# NAXE, NAD(P)H-hydrate epimerase in Equus caballus

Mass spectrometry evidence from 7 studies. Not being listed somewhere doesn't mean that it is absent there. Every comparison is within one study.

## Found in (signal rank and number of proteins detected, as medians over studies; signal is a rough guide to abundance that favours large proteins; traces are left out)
- endometrium [no. 170 of 2000 (1 study)]
- left atrium [no. 270 of 3100 (3 studies, 180 to 440)]
- right atrium [no. 340 of 3900 (2 studies, 270 to 410)]
- left ventricle [no. 340 of 3600 (2 studies, 250 to 420)]
- right ventricle [no. 430 of 4600 (1 study)]
- superficial digital flexor tendon [no. 600 of 4600 (1 study)]
- deep digital flexor tendon [no. 630 of 3900 (1 study)]
- common digital extensor tendon [no. 640 of 3800 (1 study)]
- articular cartilage [no. 580 of 3000 (1 study)]
- myofibroblasts [no. 770 of 3200 (1 study)]